# Oryza sativa Aminopeptidase M1-A (Os02g0218200)

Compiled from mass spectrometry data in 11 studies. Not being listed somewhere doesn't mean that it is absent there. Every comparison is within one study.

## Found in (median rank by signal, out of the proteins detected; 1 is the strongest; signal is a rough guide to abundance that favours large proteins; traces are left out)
- anther | rank 75 of 1700 (1 study)
- leaf (Oryza sativa with Magnaporthe oryzae) | rank 100 of 2300 (1 study)
- cultured cells | rank 130 of 1900 (1 study)
- seedling | rank 220 of 4200 (1 study)
- leaf | rank 280 of 4500 (6 studies, 220 to 680)
- shoot | rank 300 of 4300 (1 study)
- shoot (Oryza sativa with Rhizoctonia solani) | rank 320 of 4300 (1 study)
- seed | rank 400 of 6000 (1 study)

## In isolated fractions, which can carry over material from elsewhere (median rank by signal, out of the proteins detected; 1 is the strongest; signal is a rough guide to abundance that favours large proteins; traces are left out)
- mature grain, starch granules | rank 320 of 1200 (1 study)
- shoot, extracellular vesicles | rank 650 of 3900 (1 study)
- shoot, extracellular vesicles (Oryza sativa with Rhizoctonia solani) | rank 690 of 3300 (1 study)